Protein content of control cattle oocytes matured in vitro without microplastics [1-282 of 564]

Cattle oocytes were matured in vitro without added microplastics. They served as the unexposed reference in a study of how microplastics affect the oocyte proteome. Pools of nine oocytes were lysed whole and analysed by label-free mass spectrometry.

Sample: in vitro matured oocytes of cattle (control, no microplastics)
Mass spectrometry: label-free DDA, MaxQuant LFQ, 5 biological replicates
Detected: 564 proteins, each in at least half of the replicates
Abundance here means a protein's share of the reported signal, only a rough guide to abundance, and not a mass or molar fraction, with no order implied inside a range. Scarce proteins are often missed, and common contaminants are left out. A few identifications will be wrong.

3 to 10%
MVP, Major vault protein
ZP3, Zona pellucida sperm-binding protein 3
ZP4, Zona pellucida sperm-binding protein 4

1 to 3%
ACTG1, Actin, cytoplasmic 2
H2AJ, Histone H2A type 1
PADI6, Protein-arginine deiminase
VIM, Vimentin
ZP2, Zona pellucida sperm-binding protein 2

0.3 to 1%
AKR1B1, Aldo-keto reductase family 1 member B1
CLTC, Clathrin heavy chain 1
EEF1A1, Elongation factor 1-alpha 1
ENO1, Alpha-enolase
GAPDH, Glyceraldehyde-3-phosphate dehydrogenase
GSTM3, Glutathione S-transferase
H1-2, Histone H1.2
H4C9, Histone H4
HIST2H3D, Histone H3.2
HSP90AA1, Heat shock protein HSP 90-alpha
HSP90B1, Endoplasmin
HSPA5, Endoplasmic reticulum chaperone BiP
HSPA8, Heat shock cognate 71 kDa protein
HSPB1, Heat shock protein beta-1
HSPD1, 60 kDa heat shock protein, mitochondrial
NLRP5, NACHT, LRR and PYD domains-containing protein 5
P62808, Histone H2B type 1
PDIA3, Protein disulfide-isomerase A3
PEBP1, Phosphatidylethanolamine-binding protein 1
PRDX1, Peroxiredoxin-1
TPI1, Triosephosphate isomerase
TUBB4B/TUBB4A, Tubulin beta-4B chain
UCHL1, Ubiquitin carboxyl-terminal hydrolase isozyme L1

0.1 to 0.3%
ACTC1/ACTG2/ACTA1/…, Actin, alpha cardiac muscle 1
ALDOA, Fructose-bisphosphate aldolase
ASTL, Metalloendopeptidase
ATP5F1A, ATP synthase F(1) complex subunit alpha, mitochondrial
ATP5F1B, ATP synthase F(1) complex catalytic subunit beta, mitochondrial
CFL1, Cofilin-1
CLU, Clusterin
DSTN, Destrin
DYNLL1, Dynein light chain 1, cytoplasmic
EEF1D, Elongation factor 1-delta
HSD17B1, Estradiol 17-beta-dehydrogenase
HSP90AB1, Heat shock protein HSP 90-beta
HSPA1A/HSPA1B, Heat shock 70 kDa protein 1A
HSPE1, 10 kDa heat shock protein, mitochondrial
INPP1, Inositol polyphosphate 1-phosphatase
LDHA, L-lactate dehydrogenase A chain
MDH2, Malate dehydrogenase, mitochondrial
MFGE8, Lactadherin
NLRP8, NLR family pyrin domain containing 8
OOEP, Oocyte-expressed protein homolog
P4HB, Protein disulfide-isomerase
PAPSS2, 3-phosphoadenosine 5-phosphosulfate synthase 2
PARK7, Parkinson disease protein 7 homolog
PDIA4, Protein disulfide-isomerase A4
PGK1, Phosphoglycerate kinase 1
PKM2, Pyruvate kinase
PPIA, Peptidyl-prolyl cis-trans isomerase A
PRDX2, Peroxiredoxin-2
PSAP, Prosaposin
RPS27A, Ubiquitin-ribosomal protein eS31 fusion protein
SERPINH1, Serpin H1
SUGT1, Protein SGT1 homolog
TLE6, TLE family member 6, subcortical maternal complex member
TMSB10, Thymosin beta-10
TMSB4, Thymosin beta-4
TTR, Transthyretin
TUBA1D, Tubulin alpha-1D chain
TUBB5, Tubulin beta-5 chain
VCP, Transitional endoplasmic reticulum ATPase
YWHAZ, 14-3-3 protein zeta/delta

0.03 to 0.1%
A0A3Q1MDT7, Histone H4
ACAT1, Acetyl-CoA acetyltransferase, mitochondrial
ACO2, Aconitate hydratase, mitochondrial
AHCY, Adenosylhomocysteinase
AKR1A1, Aldo-keto reductase family 1 member A1
ALDOC, Fructose-bisphosphate aldolase
APEH, Acylamino-acid-releasing enzyme
ATP1A1, Sodium/potassium-transporting ATPase subunit alpha-1
ATP5IF1, ATPase inhibitor, mitochondrial
AURKA, Aurora kinase A
BCAP31, B-cell receptor-associated protein
BPGM, Bisphosphoglycerate mutase
CALM, Calmodulin
CALR, Calreticulin
CAND1, Cullin-associated NEDD8-dissociated protein 1
CANX, Calnexin
CCNI2, Cyclin I family member 2
CCT3, T-complex protein 1 subunit gamma
CCT8, T-complex protein 1 subunit theta
CDK5, Cyclin-dependent kinase 5
CKAP4, Cytoskeleton associated protein 4
CKMT1, Creatine kinase U-type, mitochondrial
CNN3, Calponin-3
CSE1L, Exportin-2
DYNC1H1, Dynein cytoplasmic 1 heavy chain 1
EEF1G, Elongation factor 1-gamma
EEF2, Elongation factor 2
EIF4A1, Eukaryotic initiation factor 4A-I
ESYT1, Extended synaptotagmin 1
EZR, Ezrin
FABP3, Fatty acid-binding protein, heart
FABP5, Fatty acid-binding protein 5
FH, Fumarate hydratase, mitochondrial
G3MXK7, Ferritin
GALK1, Galactokinase
GANAB, Glucosidase II alpha subunit
GCLC, Glutamate--cysteine ligase
GLRX, Glutaredoxin-1
GSR, Glutathione reductase
GSTA1, Glutathione S-transferase
H1-1, Histone H1.1
H1-3, Histone H1.3
H2AZ2/H2AZ1, Histone H2A.V
HADHA, Enoyl-CoA hydratase
HINT1, Adenosine 5'-monophosphoramidase HINT1
HNRNPA1, Heterogeneous nuclear ribonucleoprotein A1
HNRNPA2B1, Heterogeneous nuclear ribonucleoproteins A2/B1
HNRNPA3, Heteroous nuclear ribonucleoprotein A3
HNRNPK, Heterogeneous nuclear ribonucleoprotein K
HNRNPM, Heteroous nuclear ribonucleoprotein M
HNRNPU, Heterogeneous nuclear ribonucleoprotein U (Scaffold attachment factor A)
HSPA9, Stress-70 protein, mitochondrial
HYOU1, Hypoxia up-regulated 1
IGL@, IGL@ protein
IMMT, MICOS complex subunit MIC60
KRT18, Keratin 18
LDHB, L-lactate dehydrogenase B chain
LGALS1, Galectin-1
LIG1, DNA ligase
LOC100301263, NACHT domain-containing protein
LOC286871, Uterine milk protein
ME1, Malic enzyme
MIF, Macrophage migration inhibitory factor
MTHFD1, C-1-tetrahydrofolate synthase, cytoplasmic
NADK2, NAD kinase 2, mitochondrial
NLRP2, Uncharacterized protein
NME2, Nucleoside diphosphate kinase B
NPM1, Nucleophosmin
NSF, Vesicle-fusing ATPase
OAT, Ornithine aminotransferase, mitochondrial
OPA1, Dynamin-like 120 kDa protein, mitochondrial
PDIA6, Protein disulfide-isomerase A6
PGAM1, Phosphoglycerate mutase 1
PGD, 6-phosphogluconate dehydrogenase, decarboxylating
PHB1, Prohibitin 1
PRDX4, Peroxiredoxin-4
PRDX5, Peroxiredoxin-5, mitochondrial
PRDX6, Peroxiredoxin-6
RPLP1, Large ribosomal subunit protein P1
RPN1, Dolichyl-diphosphooligosaccharide--protein glycosyltransferase subunit 1
SFPQ, Splicing factor proline and glutamine rich
SOD1, Superoxide dismutase [Cu-Zn]
STIP1, Stress-induced-phosphoprotein 1
TACC3, TACC3 protein
TCP1, T-complex protein 1 subunit alpha
TDRKH, Tudor and KH domain containing
TLL2, Metalloendopeptidase
TUBB2A, Tubulin beta chain
TUFM, Elongation factor Tu, mitochondrial
UBA1, Ubiquitin-like modifier-activating enzyme 1
UHRF2, RING-type E3 ubiquitin transferase
VCAN, Versican core protein
VDAC2, Non-selective voltage-gated ion channel VDAC2
VPS45, Vacuolar protein sorting 45 homolog
VTN, Vitronectin
YBX2, Y-box binding protein 2
YWHAE, 14-3-3 protein epsilon
YWHAG, 14-3-3 protein gamma
YWHAQ, 14-3-3 protein theta

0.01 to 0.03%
ACCSL, 1-aminocyclopropane-1-carboxylate synthase homolog (inactive) like
ACTN4, Alpha-actinin-4
ADSL, Adenylosuccinate lyase
APMAP, Adipocyte plasma membrane-associated protein
ARHGDIA, Rho GDP-dissociation inhibitor 1
ASRGL1, Isoaspartyl peptidase/L-asparaginase
ATP5PD, ATP synthase peripheral stalk subunit d, mitochondrial
BASP1, Brain acid soluble protein 1
C3, Complement C3
CACYBP, Calcyclin-binding protein
CCT2, T-complex protein 1 subunit beta
CCT4, T-complex protein 1 subunit delta
CCT5, CCT-epsilon
CCT6A, T-complex protein 1 subunit zeta
CCT7, T-complex protein 1 subunit eta
CHCHD3, MICOS complex subunit MIC19
COX5A, Cytochrome c oxidase subunit 5A, mitochondrial
DBNL, Drebrin-like protein
DDX3X, RNA helicase
DDX6, RNA helicase
DLAT, Dihydrolipoyllysine-residue acetyltransferase component of pyruvate dehydrogenase complex
DLD, Dihydrolipoyl dehydrogenase, mitochondrial
DLST, Dihydrolipoyllysine-residue succinyltransferase component of 2-oxoglutarate dehydrogenase complex, mitochondrial
DPYSL2, Dihydropyrimidinase-related protein 2
ECHS1, Enoyl-CoA hydratase, mitochondrial
ECM1, Extracellular matrix protein 1
EEF1B, Elongation factor 1-beta
EIF5A, Eukaryotic translation initiation factor 5A-1
EMID1, EMI domain containing 1
EPB41L2, Erythrocyte membrane protein band 4.1 like 2
ESD, S-formylglutathione hydrolase
ETFA, Electron transfer flavoprotein subunit alpha, mitochondrial
FDPS, Farnesyl pyrophosphate synthase
FKBP4, Peptidyl-prolyl cis-trans isomerase FKBP4
FLNA, Filamin A
GDI2, Rab GDP dissociation inhibitor beta
GPI, Glucose-6-phosphate isomerase
GPX1, Glutathione peroxidase 1
GRHPR, Glyoxylate and hydroxypyruvate reductase
GSTP1, Glutathione S-transferase P
H1-4, H1.4 linker histone, cluster member
H2AC6, Histone H2A
HADHB, Trifunctional enzyme subunit beta, mitochondrial
HAPLN3, HAPLN3 protein
HIBADH, 3-hydroxyisobutyrate dehydrogenase, mitochondrial
HMGB1, High mobility group protein B1
HNRNPH1, Heteroous nuclear ribonucleoprotein H1
HNRPC, Heterogeneous nuclear ribonucleoprotein C (C1/C2)
HSPA2, Heat shock-related 70 kDa protein 2
HSPH1, Heat shock protein 105 kDa
IDH1, Isocitrate dehydrogenase [NADP] cytoplasmic
IGF2BP3, Insulin like growth factor 2 mRNA binding protein 3
ITGB1, Integrin beta-1
JPT1, Jupiter microtubule associated homolog 1
KHDC3L, KH domain containing 3 like, subcortical maternal complex member
KPNB1, Karyopherin subunit beta 1
MANF, Mesencephalic astrocyte-derived neurotrophic factor
MATR3, Matrin 3
MDH1, Malate dehydrogenase, cytoplasmic
MYDGF, Myeloid-derived growth factor
MYH10, Myosin-10
MYL6, Myosin light polypeptide 6
NASP, Nuclear autoantigenic sperm protein
NLRP13, NLR family pyrin domain containing 13
NLRP14, NLR family pyrin domain containing 14
NUTF2, Nuclear transport factor 2
OGDH, 2-oxoglutarate dehydrogenase complex component E1
ORM1, Alpha-1-acid glycoprotein
PCBP1, Poly(rC)-binding protein 1
PCMT1, Protein-L-isoaspartate(D-aspartate) O-methyltransferase
PDCD5, Programmed cell death protein 5
PFN1, Profilin-1
PHB2, Prohibitin-2
PLAA, PLAA protein
PRDX3, Thioredoxin-dependent peroxide reductase, mitochondrial
PRKCSH, Glucosidase 2 subunit beta
PSMA5, Proteasome subunit alpha type-5
PTBP1, Polypyrimidine tract-binding protein 1
PTGES3, Prostaglandin E synthase 3
PTGFRN, Prostaglandin F2 receptor inhibitor
PTMA, Prothymosin alpha
QDPR, Dihydropteridine reductase
RAB1B, Ras-related protein Rab-1B
RAN, GTP-binding nuclear protein Ran
RPL23A, Large ribosomal subunit protein uL23
RPL4, Large ribosomal subunit protein uL4
RPL5, Large ribosomal subunit protein uL18
RPS12, Small ribosomal subunit protein eS12
RPS14, Ribosomal protein S14
RPS21, Small ribosomal subunit protein eS21
RPS3A, Small ribosomal subunit protein eS1
RPS8, Small ribosomal subunit protein eS8
RRBP1, Ribosome binding protein 1
SEC22B, SEC22 vesicle trafficking protein homolog B (S. cerevisiae)
SEC61B, Protein transport protein Sec61 subunit beta
SERPINE2, Serpin peptidase inhibitor, clade E (Nexin, plasminogen activator inhibitor type 1), member 2
SLC25A5, ADP/ATP translocase 2
STC1, Stanniocalcin-1
STMN1, Stathmin
TF, Beta-1 metal-binding globulin
THBS1, Thrombospondin-1
THOP1, Thimet oligopeptidase
TKT, Transketolase
TMED10, Transmembrane emp24 domain-containing protein 10
TMX1, Thioredoxin-related transmembrane protein 1
TPM1, Tropomyosin alpha-1 chain
TPT1, Translationally-controlled tumor protein
TXNDC5, Thioredoxin domain containing 5
UGP2, UTP--glucose-1-phosphate uridylyltransferase
VAPB, Vesicle-associated membrane protein-associated protein B
VDAC1, Non-selective voltage-gated ion channel VDAC1
YWHAB, 14-3-3 protein beta/alpha

The zona pellucida glycoproteins ZP3, ZP4 and ZP2 rank near the top, so the protective coat around the egg was kept in the samples. PADI6 and NLRP5 are maternal-effect proteins that belong to the oocyte's subcortical maternal complex and cytoplasmic lattices, and PADI6 is among the most abundant proteins. Major vault protein, histones, glycolytic enzymes and chaperones make up much of the rest.